## Adenylate cyclase type 6 (Adcy6) in Rattus norvegicus

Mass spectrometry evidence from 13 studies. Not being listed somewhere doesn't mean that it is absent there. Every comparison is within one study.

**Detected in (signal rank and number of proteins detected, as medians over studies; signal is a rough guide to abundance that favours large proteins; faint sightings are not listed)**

- heart ventricle  #1200 of 2100 (1 study)
- neurointermediate lobe of pituitary  #2800 of 7400 (2 studies, 1800 to 3700)
- heart left ventricle  #2000 of 3400 (1 study)
- heart  #3200 of 6400 (3 studies, 3200 to 3800)
- right ventricle  #3000 of 5300 (1 study)
- left ventricle  #3100 of 5400 (1 study)
- left atrium  #3200 of 5600 (1 study)
- right atrium  #3300 of 5700 (1 study)
- INS-1E cells  #4900 of 10000 (1 study)
- frontal cortex  #4300 of 6700 (1 study)
- glomerulus  #4100 of 6200 (1 study)
- kidney tubules  #4100 of 5900 (1 study)

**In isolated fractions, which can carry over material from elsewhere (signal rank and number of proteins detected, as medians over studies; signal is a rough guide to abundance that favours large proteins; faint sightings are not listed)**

- L6 myoblasts, membranes  #600 of 6200 (1 study)

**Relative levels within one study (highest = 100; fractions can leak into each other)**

- fractions of INS-1E cells: nucleus 100, membranes 92, whole 48

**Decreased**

- 7-day myotubes vs undifferentiated myoblasts — membrane-enriched fraction of rat L6 myoblast cell line differentiated into myotubes — 1.3-fold (n=3)
- Tbx18 transduction vs GFP transduction — neonatal rat ventricular myocytes in culture — 1.3-fold (n=5)

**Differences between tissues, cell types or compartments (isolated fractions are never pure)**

- membrane fraction vs total lysate — Rattus norvegicus INS-1E cells — 1.5-fold higher (n=3)
- nucleus vs total lysate — Rattus norvegicus INS-1E cells — 1.9-fold higher (n=3)